== Pseudomonas aeruginosa PA4786 Probable short-chain dehydrogenase [Q9HV22] ==

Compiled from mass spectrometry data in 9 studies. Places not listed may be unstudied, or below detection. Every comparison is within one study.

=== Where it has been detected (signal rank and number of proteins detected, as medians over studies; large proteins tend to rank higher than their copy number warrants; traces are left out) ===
• cultured cells (Pseudomonas aeruginosa with Pseudomonas phage WCHPA-P1)  rank 860 of 3400 (1 study)
• cultured cells  rank 1100 of 3300 (7 studies, 430 to 1800)
• cultured cells (Pseudomonas aeruginosa with Pseudomonas phage phiKZ)  rank 1400 of 3000 (2 studies, 1400 to 1500)

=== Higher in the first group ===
• 10 µM D3 vs DMSO [Pseudomonas aeruginosa PAO1 cells]: 1.5-fold (n=4)